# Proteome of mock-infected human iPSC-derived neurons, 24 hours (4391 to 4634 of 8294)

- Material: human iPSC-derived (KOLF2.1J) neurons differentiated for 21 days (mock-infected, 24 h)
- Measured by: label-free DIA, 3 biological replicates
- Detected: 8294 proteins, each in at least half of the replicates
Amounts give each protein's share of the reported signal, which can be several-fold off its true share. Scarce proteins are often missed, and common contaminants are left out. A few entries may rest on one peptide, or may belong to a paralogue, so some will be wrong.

Symbol,Accession,Protein,Share (ppm),Seen in
DCP2,Q8IU60,m7GpppN-mRNA hydrolase,13,3/3
NPR2,P20594,Atrial natriuretic peptide receptor 2,13,3/3
ZYG11B,Q9C0D3,Protein zyg-11 homolog B,13,3/3
PYCR3,Q53H96,Pyrroline-5-carboxylate reductase 3,13,3/3
DDRGK1,Q96HY6,DDRGK domain-containing protein 1,13,3/3
FAM91A1,Q658Y4,Protein FAM91A1,13,3/3
CBX8,Q9HC52,Chromobox protein homolog 8,13,3/3
RTN4RL2,Q86UN3,Reticulon-4 receptor-like 2,13,3/3
DDX3Y,O15523,ATP-dependent RNA helicase DDX3Y,13,3/3
DERA,Q9Y315,Deoxyribose-phosphate aldolase,13,3/3
RAB3IP,Q96QF0,Rab-3A-interacting protein,13,3/3
ZC3HAV1L,Q96H79,Zinc finger CCCH-type antiviral protein 1-like,13,3/3
HEATR3,Q7Z4Q2,HEAT repeat-containing protein 3,13,3/3
WDR3,Q9UNX4,WD repeat-containing protein 3,13,3/3
WARS2,Q9UGM6,"Tryptophan--tRNA ligase, mitochondrial",13,3/3
PPP1R3D,O95685,Protein phosphatase 1 regulatory subunit 3D,13,3/3
ASTN2,O75129,Astrotactin-2,13,3/3
SH3PXD2A,Q5TCZ1,SH3 and PX domain-containing protein 2A,13,3/3
RFC3,P40938,Replication factor C subunit 3,13,3/3
BLTP3A,Q6BDS2,Bridge-like lipid transfer protein family member 3A,13,3/3
ARL5A/ARL5B,Q9Y689,ADP-ribosylation factor-like protein 5A,13,3/3
MRPS12,O15235,Small ribosomal subunit protein uS12m,13,3/3
HEATR5B,Q9P2D3,HEAT repeat-containing protein 5B,13,3/3
HSP90AA4P,Q58FG1,Putative heat shock protein HSP 90-alpha A4,13,3/3
CAST,P20810,Calpastatin,13,3/3
CAMK4,Q16566,Calcium/calmodulin-dependent protein kinase type IV,13,3/3
AKAP1,Q92667,"A-kinase anchor protein 1, mitochondrial",13,3/3
TMEM9B/TMEM9,Q9NQ34,Transmembrane protein 9B,13,3/3
ACAP2,Q15057,"Arf-GAP with coiled-coil, ANK repeat and PH domain-containing protein 2",13,3/3
LRRC41,Q15345,Leucine-rich repeat-containing protein 41,13,3/3
RRP9,O43818,U3 small nucleolar RNA-interacting protein 2,13,3/3
ZDHHC5,Q9C0B5,Palmitoyltransferase ZDHHC5,13,3/3
TMEM222,Q9H0R3,Transmembrane protein 222,13,3/3
DYM,Q7RTS9,Dymeclin,13,3/3
EPHA5/EPHB4/EPHA8,P54756,Ephrin type-A receptor 5,13,3/3
PATL1,Q86TB9,Protein PAT1 homolog 1,13,3/3
PCDH7,O60245,Protocadherin-7,13,3/3
CDK7,P50613,Cyclin-dependent kinase 7,13,3/3
NKAIN1,Q4KMZ8,Sodium/potassium-transporting ATPase subunit beta-1-interacting protein 1,13,3/3
COG1,Q8WTW3,Conserved oligomeric Golgi complex subunit 1,13,3/3
DNAJC5,Q9H3Z4,DnaJ homolog subfamily C member 5,13,3/3
OTUD6B,Q8N6M0,Deubiquitinase OTUD6B,13,3/3
CYB5R4,Q7L1T6,Cytochrome b5 reductase 4,12,3/3
PHETA1,Q8N4B1,Sesquipedalian-1,12,3/3
ELAC2,Q9BQ52,Zinc phosphodiesterase ELAC protein 2,12,3/3
SSU72,Q9NP77,RNA polymerase II subunit A C-terminal domain phosphatase SSU72,12,3/3
SAT2,Q96F10,Thialysine N-epsilon-acetyltransferase,12,3/3
PPP1R14B,Q96C90,Protein phosphatase 1 regulatory subunit 14B,12,3/3
SDC3,O75056,Syndecan-3,12,3/3
RBFA,Q8N0V3,"Putative ribosome-binding factor A, mitochondrial",12,3/3
DPP6,P42658,A-type potassium channel modulatory protein DPP6,12,3/3
TLE5,Q08117,TLE family member 5,12,3/3
GNPDA2,Q8TDQ7,Glucosamine-6-phosphate deaminase 2,12,3/3
RBKS,Q9H477,Ribokinase,12,3/3
ZNF512B,Q96KM6,Zinc finger protein 512B,12,3/3
DHRS13,Q6UX07,Dehydrogenase/reductase SDR family member 13,12,3/3
TSPYL5,Q86VY4,Testis-specific Y-encoded-like protein 5,12,3/3
FHIT,P49789,Bis(5'-adenosyl)-triphosphatase,12,3/3
ATP13A2,Q9NQ11,Polyamine-transporting ATPase 13A2,12,3/3
MAZ,P56270,Myc-associated zinc finger protein,12,3/3
SLC9A1,P19634,Sodium/hydrogen exchanger 1,12,3/3
SH3KBP1,Q96B97,SH3 domain-containing kinase-binding protein 1,12,3/3
TUT7,Q5VYS8,Terminal uridylyltransferase 7,12,3/3
NUP58,Q9BVL2,Nucleoporin p58/p45,12,3/3
FASTKD2,Q9NYY8,"FAST kinase domain-containing protein 2, mitochondrial",12,3/3
DOP1B,Q9Y3R5,Protein DOP1B,12,3/3
ST7,Q9NRC1,Suppressor of tumorigenicity 7 protein,12,3/3
BCHE,P06276,Cholinesterase,12,3/3
OTULINL,Q9NUU6,Inactive ubiquitin thioesterase OTULINL,12,3/3
NAV3,Q8IVL0,Neuron navigator 3,12,3/3
CNOT11,Q9UKZ1,CCR4-NOT transcription complex subunit 11,12,3/3
DDX49,Q9Y6V7,Probable ATP-dependent RNA helicase DDX49,12,3/3
SNX29,Q8TEQ0,Sorting nexin-29,12,3/3
JPT2,Q9H910,Jupiter microtubule associated homolog 2,12,3/3
ZMAT2,Q96NC0,Zinc finger matrin-type protein 2,12,3/3
JAG2,Q9Y219,Protein jagged-2,12,3/3
SCG3,Q8WXD2,Secretogranin-3,12,3/3
COCH,O43405,Cochlin,12,3/3
EFNB2,P52799,Ephrin-B2,12,3/3
FAM210B,Q96KR6,"Protein FAM210B, mitochondrial",12,3/3
YY2/YY1,O15391,Transcription factor YY2,12,3/3
CHRNB2,P17787,Neuronal acetylcholine receptor subunit beta-2,12,3/3
MAEA,Q7L5Y9,E3 ubiquitin-protein transferase MAEA,12,3/3
DENND4B,O75064,DENN domain-containing protein 4B,12,3/3
FAM120A,Q9NZB2,Constitutive coactivator of PPAR-gamma-like protein 1,12,3/3
DPAGT1,Q9H3H5,UDP-N-acetylglucosamine--dolichyl-phosphate N-acetylglucosaminephosphotransferase,12,3/3
SLC16A2,P36021,Monocarboxylate transporter 8,12,3/3
TMEM147,Q9BVK8,BOS complex subunit TMEM147,12,3/3
LIMA1,Q9UHB6,LIM domain and actin-binding protein 1,12,3/3
SLMAP,Q14BN4,Sarcolemmal membrane-associated protein,12,3/3
TSPYL4,Q9UJ04,Testis-specific Y-encoded-like protein 4,12,3/3
TXLNG,Q9NUQ3,Gamma-taxilin,12,3/3
MEAF6,Q9HAF1,Chromatin modification-related protein MEAF6,12,3/3
AKAP10,O43572,"A-kinase anchor protein 10, mitochondrial",12,3/3
PBLD,P30039,Phenazine biosynthesis-like domain-containing protein,12,3/3
MRPL35,Q9NZE8,Large ribosomal subunit protein bL35m,12,3/3
GPN1,Q9HCN4,GPN-loop GTPase 1,12,3/3
CNNM4,Q6P4Q7,Metal transporter CNNM4,12,3/3
COG8,Q96MW5,Conserved oligomeric Golgi complex subunit 8,12,3/3
RSPRY1,Q96DX4,RING finger and SPRY domain-containing protein 1,12,3/3
ASF1A,Q9Y294,Histone chaperone ASF1A,12,3/3
NTF3,P20783,Neurotrophin-3,12,3/3
DUSP23,Q9BVJ7,Dual specificity protein phosphatase 23,12,3/3
SPPL2B,Q8TCT7,Signal peptide peptidase-like 2B,12,3/3
ORC4,O43929,Origin recognition complex subunit 4,12,3/3
PUM2,Q8TB72,Pumilio homolog 2,12,3/3
EPB41L5,Q9HCM4,Band 4.1-like protein 5,12,3/3
SRSF8,Q9BRL6,Serine/arginine-rich splicing factor 8,12,3/3
LHFPL6,Q9Y693,LHFPL tetraspan subfamily member 6 protein,12,3/3
CUL7,Q14999,Cullin-7,12,3/3
FCHSD1,Q86WN1,F-BAR and double SH3 domains protein 1,12,3/3
STAM2,O75886,Signal transducing adapter molecule 2,12,3/3
SUCLG2,Q96I99,"Succinate--CoA ligase [GDP-forming] subunit beta, mitochondrial",12,3/3
RAB39A,Q14964,Ras-related protein Rab-39A,12,3/3
MAP4K3,Q8IVH8,Mitogen-activated protein kinase kinase kinase kinase 3,12,3/3
NDUFV3,P56181,"NADH dehydrogenase [ubiquinone] flavoprotein 3, mitochondrial",12,3/3
CPPED1,Q9BRF8,Serine/threonine-protein phosphatase CPPED1,12,3/3
POGLUT2,Q6UW63,Protein O-glucosyltransferase 2,12,3/3
OARD1,Q9Y530,ADP-ribose glycohydrolase OARD1,12,3/3
CEND1,Q8N111,Cell cycle exit and neuronal differentiation protein 1,12,3/3
CLCN5,P51795,H(+)/Cl(-) exchange transporter 5,12,3/3
PEF1,Q9UBV8,Peflin,12,3/3
DGKA,P23743,Diacylglycerol kinase alpha,12,3/3
TSR1,Q2NL82,Pre-rRNA-processing protein TSR1 homolog,12,3/3
LHPP,Q9H008,Phospholysine phosphohistidine inorganic pyrophosphate phosphatase,12,3/3
MIEN1,Q9BRT3,Migration and invasion enhancer 1,12,3/3
MANBA,O00462,Beta-mannosidase,12,3/3
XPO6,Q96QU8,Exportin-6,12,3/3
NEUROG2,Q9H2A3,Neurogenin-2,12,3/3
CTSZ,Q9UBR2,Cathepsin Z,12,3/3
AKTIP,Q9H8T0,AKT-interacting protein,12,3/3
XPO4,Q9C0E2,Exportin-4,12,3/3
KDM4B,O94953,Lysine-specific demethylase 4B,12,3/3
MEPCE,Q7L2J0,7SK snRNA methylphosphate capping enzyme,12,3/3
KIAA1586,Q9HCI6,E3 SUMO-protein ligase KIAA1586,12,3/3
RFC2,P35250,Replication factor C subunit 2,12,3/3
CLU,P10909,Clusterin,12,3/3
CDC27,P30260,Cell division cycle protein 27 homolog,12,3/3
CPNE4,Q96A23,Copine-4,12,3/3
FOXK1/FOXK2,P85037,Forkhead box protein K1,12,3/3
NSD2,O96028,Histone-lysine N-methyltransferase NSD2,12,3/3
PCIF1,Q9H4Z3,mRNA (2'-O-methyladenosine-N(6)-)-methyltransferase,12,3/3
PLPPR2,Q96GM1,Phospholipid phosphatase-related protein type 2,12,3/3
NSG1,P42857,Neuronal vesicle trafficking-associated protein 1,12,3/3
MTIF3,Q9H2K0,"Translation initiation factor IF-3, mitochondrial",12,3/3
NKRF,O15226,NF-kappa-B-repressing factor,12,3/3
GPKOW,Q92917,G-patch domain and KOW motifs-containing protein,12,3/3
RSRC2,Q7L4I2,Arginine/serine-rich coiled-coil protein 2,12,3/3
PALD1,Q9ULE6,Paladin,12,3/3
TAPT1,Q6NXT6,Transmembrane anterior posterior transformation protein 1 homolog,12,3/3
YES1,P07947,Tyrosine-protein kinase Yes,12,3/3
PCBD2,Q9H0N5,Pterin-4-alpha-carbinolamine dehydratase 2,12,3/3
GLTP,Q9NZD2,Glycolipid transfer protein,12,3/3
ZBTB8OS,Q8IWT0,Protein archease,12,3/3
DIP2A,Q14689,Disco-interacting protein 2 homolog A,12,3/3
FLYWCH1/FLYWCH2,Q4VC44,FLYWCH-type zinc finger-containing protein 1,12,3/3
RGS17,Q9UGC6,Regulator of G-protein signaling 17,12,3/3
ZNF280D,Q6N043,Zinc finger protein 280D,12,2/3
SLC35E2B,P0CK96,Solute carrier family 35 member E2B,12,3/3
YTHDF2,Q9Y5A9,YTH domain-containing family protein 2,12,3/3
PHACTR1,Q9C0D0,Phosphatase and actin regulator 1,12,3/3
FBXO3,Q9UK99,F-box only protein 3,12,3/3
DNAJC16,Q9Y2G8,DnaJ homolog subfamily C member 16,12,3/3
NPM3,O75607,Nucleoplasmin-3,12,3/3
CSTPP1,Q9H6J7,Centriolar satellite-associated tubulin polyglutamylase complex regulator 1,12,3/3
OXSM,Q9NWU1,"3-oxoacyl-[acyl-carrier-protein] synthase, mitochondrial",12,3/3
TRMT1,Q9NXH9,tRNA (guanine(26)-N(2))-dimethyltransferase,12,3/3
USP19,O94966,Ubiquitin carboxyl-terminal hydrolase 19,12,3/3
SCN9A,Q15858,Sodium channel protein type 9 subunit alpha,12,3/3
AACS,Q86V21,Acetoacetyl-CoA synthetase,12,3/3
HDAC4,P56524,Histone deacetylase 4,12,3/3
HS2ST1,Q7LGA3,Heparan sulfate 2-O-sulfotransferase 1,12,3/3
ANAPC2,Q9UJX6,Anaphase-promoting complex subunit 2,12,3/3
LRCH4,O75427,Leucine-rich repeat and calponin homology domain-containing protein 4,12,3/3
BMERB1,Q96MC5,bMERB domain-containing protein 1,12,3/3
SLC4A7,Q9Y6M7,Sodium bicarbonate cotransporter 3,12,3/3
SF3B4,Q15427,Splicing factor 3B subunit 4,12,3/3
ARHGAP18,Q8N392,Rho GTPase-activating protein 18,12,3/3
PTPRT,O14522,Receptor-type tyrosine-protein phosphatase T,12,3/3
BMPR2,Q13873,Bone morphogenetic protein receptor type-2,12,3/3
RRBP1,Q9P2E9,Ribosome-binding protein 1,12,3/3
IFT140,Q96RY7,Intraflagellar transport protein 140 homolog,12,3/3
MT-ATP8,P03928,ATP synthase F(0) complex subunit 8,12,3/3
KCTD10,Q9H3F6,BTB/POZ domain-containing adapter for CUL3-mediated RhoA degradation protein 3,12,3/3
NOL10,Q9BSC4,Nucleolar protein 10,12,3/3
EIF4E3,Q8N5X7,Eukaryotic translation initiation factor 4E type 3,12,3/3
SDSL,Q96GA7,Serine dehydratase-like,12,3/3
IRAK1,P51617,Interleukin-1 receptor-associated kinase 1,12,3/3
ERGIC2,Q96RQ1,Endoplasmic reticulum-Golgi intermediate compartment protein 2,12,3/3
GALNT13/GALNT1,Q8IUC8,Polypeptide N-acetylgalactosaminyltransferase 13,12,3/3
PIH1D1,Q9NWS0,PIH1 domain-containing protein 1,12,3/3
GUCY1A2,P33402,Guanylate cyclase soluble subunit alpha-2,12,3/3
N4BP1,O75113,NEDD4-binding protein 1,12,3/3
CHKA,P35790,Choline kinase alpha,12,3/3
NFU1,Q9UMS0,"NFU1 iron-sulfur cluster scaffold homolog, mitochondrial",12,3/3
MKRN2,Q9H000,E3 ubiquitin-protein ligase makorin-2,12,3/3
POLG2,Q9UHN1,DNA polymerase subunit gamma-2,12,3/3
KAT7,O95251,Histone acetyltransferase KAT7,11,3/3
STIM1,Q13586,Stromal interaction molecule 1,11,3/3
SEC22A,Q96IW7,Vesicle-trafficking protein SEC22a,11,3/3
DUS2,Q9NX74,tRNA-dihydrouridine(20) synthase [NAD(P)+]-like,11,3/3
BET1,O15155,BET1 homolog,11,3/3
GOLGB1,Q14789,Golgin subfamily B member 1,11,3/3
P4HTM,Q9NXG6,Transmembrane prolyl 4-hydroxylase,11,3/3
TMEM120A,Q9BXJ8,Transmembrane protein 120A,11,3/3
SPINT2,O43291,Kunitz-type protease inhibitor 2,11,3/3
ZC3H7A,Q8IWR0,Zinc finger CCCH domain-containing protein 7A,11,3/3
SCAF4,O95104,SR-related and CTD-associated factor 4,11,3/3
HK2,P52789,Hexokinase-2,11,3/3
GIT2,Q14161,ARF GTPase-activating protein GIT2,11,3/3
APC,P25054,Adenomatous polyposis coli protein,11,3/3
RNF40,O75150,E3 ubiquitin-protein ligase BRE1B,11,3/3
EXOSC7,Q15024,Exosome complex component RRP42,11,3/3
SEMA4G,Q9NTN9,Semaphorin-4G,11,3/3
ABHD14B,Q96IU4,Putative protein-lysine deacylase ABHD14B,11,3/3
NEFH,P12036,Neurofilament heavy polypeptide,11,3/3
LARP6,Q9BRS8,La-related protein 6,11,3/3
FBXW2,Q9UKT8,F-box/WD repeat-containing protein 2,11,3/3
ZNF445,P59923,Zinc finger protein 445,11,3/3
FUNDC1,Q8IVP5,FUN14 domain-containing protein 1,11,3/3
MSRA,Q9UJ68,Mitochondrial peptide methionine sulfoxide reductase,11,3/3
RASA3,Q14644,Ras GTPase-activating protein 3,11,3/3
FTH1,P02794,Ferritin heavy chain,11,3/3
CYB5A,P00167,Cytochrome b5,11,3/3
NXT1/NXT2,Q9UKK6,NTF2-related export protein 1,11,3/3
PTPMT1,Q8WUK0,Phosphatidylglycerophosphatase and protein-tyrosine phosphatase 1,11,3/3
IL17RD,Q8NFM7,Interleukin-17 receptor D,11,3/3
XPC,Q01831,DNA repair protein complementing XP-C cells,11,3/3
UQCC2,Q9BRT2,Ubiquinol-cytochrome c reductase complex assembly factor 2,11,3/3
CREBBP,Q92793,CREB-binding protein,11,3/3
GCLM,P48507,Glutamate--cysteine ligase regulatory subunit,11,3/3
LYST,Q99698,Lysosomal-trafficking regulator,11,3/3
ZPR1,O75312,Zinc finger protein ZPR1,11,3/3
WDR46,O15213,WD repeat-containing protein 46,11,3/3
IBA57,Q5T440,"Iron-sulfur cluster assembly factor IBA57, mitochondrial",11,3/3
MTMR14,Q8NCE2,"Phosphatidylinositol-3,5-bisphosphate 3-phosphatase MTMR14",11,3/3
ADARB1,P78563,Double-stranded RNA-specific editase 1,11,3/3
LRRC14,Q15048,Leucine-rich repeat-containing protein 14,11,3/3
AMN1,Q8IY45,Protein AMN1 homolog,11,3/3
INTS5,Q6P9B9,Integrator complex subunit 5,11,3/3
THEM4,Q5T1C6,Acyl-coenzyme A thioesterase THEM4,11,3/3
ALG8,Q9BVK2,"Dolichyl pyrophosphate Glc1Man9GlcNAc2 alpha-1,3-glucosyltransferase",11,3/3
CNOT9,Q92600,CCR4-NOT transcription complex subunit 9,11,3/3
CFAP410,O43822,Cilia- and flagella-associated protein 410,11,3/3